== Escherichia coli fabI, Enoyl-[acyl-carrier-protein] reductase [NADH] FabI [P0AEK4] ==

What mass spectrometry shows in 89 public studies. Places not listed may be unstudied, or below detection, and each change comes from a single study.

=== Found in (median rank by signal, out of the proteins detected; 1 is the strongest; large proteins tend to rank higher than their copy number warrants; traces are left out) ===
cultured cells (Escherichia coli with Escherichia phage hildybeyeler); #98 of 2400 (1 study)
cultured cells; #110 of 1600 (70 studies, middle half 80 to 140)
cultured cells (Escherichia coli with Escherichia virus T7); #160 of 2700 (1 study)
biofilm; #150 of 2100 (2 studies, 140 to 160)
adhered cells; #110 of 1000 (1 study)
cultured cells (Escherichia coli with Piromyces finnis); #180 of 1600 (1 study)
cultured cells (Escherichia coli with Eggerthella lenta); #190 of 1300 (1 study)
SNU-C5 cells (Homo sapiens with Escherichia coli); #4300 of 9100 (1 study)

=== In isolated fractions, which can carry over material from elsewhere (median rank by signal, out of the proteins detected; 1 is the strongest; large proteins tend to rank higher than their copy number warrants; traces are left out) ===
cultured cells, soluble fraction; #97 of 2100 (1 study)
cultured cells, 20S particles; #82 of 1100 (1 study)
cultured cells, 30S ribosomal particles; #88 of 1000 (1 study)
cultured cells, protein aggregates; #190 of 2400 (1 study)
colony biofilm, outer membrane and extracellular matrix; #100 of 610 (1 study)
cultured cells, inclusion bodies; #150 of 1100 (1 study)
cultured cells, insoluble fraction; #180 of 1500 (4 studies, 72 to 330)
cultured cells, ribosomes; #120 of 660 (1 study)
cultured cells, extracellular vesicles; #120 of 660 (2 studies, 81 to 170)
cultured cells, Tris-soluble fraction; #140 of 830 (1 study)
culture medium (Escherichia phage lambda with Escherichia coli); #190 of 1500 (1 study)
cultured cells, membrane vesicles; #240 of 1500 (1 study)
cultured cells, membrane vesicles, gradient fraction 10; #220 of 1100 (1 study)
cultured cells, membrane vesicles, gradient fraction 8; #290 of 2000 (1 study)
cultured cells, 40S particles; #230 of 1000 (1 study)
cultured cells, membrane vesicles, gradient fraction 7; #350 of 2000 (1 study)
cultured cells, soluble high molecular weight fraction; #340 of 1800 (1 study)
cultured cells, membranes; #350 of 1600 (2 studies, 320 to 380)
cultured cells, membrane vesicles, gradient fraction 11; #380 of 1900 (1 study)
cultured cells, 50S ribosomal particles; #260 of 860 (1 study)
cultured cells, OOPS interphase; #310 of 1100 (1 study)
cultured cells, membrane vesicles, gradient fraction 6; #450 of 2000 (1 study)
cultured cells, membrane vesicles, gradient fraction 5; #540 of 2000 (1 study)

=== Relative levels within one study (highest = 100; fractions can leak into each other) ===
fractions of cultured cells: membrane vesicles, gradient fraction 8 100, membrane vesicles 96, membrane vesicles, gradient fraction 7 80, membrane vesicles, gradient fraction 10 79, down to membrane vesicles, gradient fraction 3 46
fractions of cultured cells: Tris-soluble fraction 100, Tris/Triton X-100-soluble fraction 7

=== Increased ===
Escherichia coli W3110 Δrha cells carrying a rhamnose-inducible expression vector, grown in LB | periplasmic hGH production (DsbA signal peptide) vs empty vector | 2.1× (n=3)
Escherichia coli W3110 Δrha cells carrying a rhamnose-inducible expression vector, grown in LB | periplasmic hGH production (Hbp signal peptide) vs empty vector | 2× (n=3)
Escherichia coli W3110 Δrha cells carrying a rhamnose-inducible expression vector, grown in LB | periplasmic hGH production (OmpA signal peptide) vs empty vector | 1.9× (n=3)
Escherichia coli W3110 Δrha cells carrying a rhamnose-inducible expression vector, grown in LB | periplasmic hGH production (PhoA signal peptide) vs empty vector | 2.1× (n=3)
Escherichia coli cells grown in M9 minimal medium | glucose plus casamino acids vs glucose only, strain LY177 | 1.5× (n=3)
human SNU-C5 colorectal cancer cells | EPEC-0 infection (2 h) vs uninfected | 6.5× (n=2)
human SNU-C5 colorectal cancer cells | EPEC-1 infection (2 h) vs uninfected | 29× (n=2)
human SNU-C5 colorectal cancer cells | EPEC-2 infection (2 h) vs uninfected | 24× (n=2)
human SNU-C5 colorectal cancer cells | EPEC-1 TirAA infection (2 h) vs uninfected | 35× (n=2)

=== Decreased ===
Escherichia coli BW25113 cells grown anaerobically in LB with nitrate | tusA deletion vs wild type | 2.2× (n=3)
Escherichia coli BW25113 cells grown anaerobically in LB with nitrate | mnmA deletion vs wild type | 2.8× (n=3)
engineered fermentation-deficient Escherichia coli CM15 strain expressing the rBOX fatty-alcohol pathway, grown on glucose in M9 medium | evolved clones after 18 rounds of adaptive evolution vs starting unevolved strain | 1.5× (n=3)

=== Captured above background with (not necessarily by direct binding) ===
photoaffinity probe streptavidin pull-downs from Escherichia coli K-12 lysate | phosphohistidine analog probe pull-down vs methyl control probe pull-down | 8.4× (n=3)
pull-downs from Escherichia coli MG1655 lysate with immobilized DXPS-ABP 1 adducts | DXPS-ABP 1 adduct pull-down vs biotin control | 3.2× (n=3, technical repeats)

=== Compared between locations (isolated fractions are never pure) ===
Escherichia coli K-12 MG1655 cells grown in LB to early stationary phase | Tris/Triton X-100-soluble fraction vs Tris-soluble fraction | 8.6× lower (n=3)
Escherichia coli cultured cells | outer membrane vesicles vs parent whole bacteria | 3.7× higher (n=3)